Schizosaccharomyces pombe pup1, Probable proteasome subunit beta type-2

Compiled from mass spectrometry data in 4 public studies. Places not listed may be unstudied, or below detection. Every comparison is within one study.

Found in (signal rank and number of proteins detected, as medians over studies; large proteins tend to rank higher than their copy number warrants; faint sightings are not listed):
- cultured cells; no. 700 of 2400 (3 studies, 580 to 960)

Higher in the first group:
- Schizosaccharomyces pombe whole-cell lysates | phosphate-free medium for 8 h vs before starvation | 1.5×
- Schizosaccharomyces pombe whole-cell lysates | phosphate-free medium for 12 h vs before starvation | 1.4×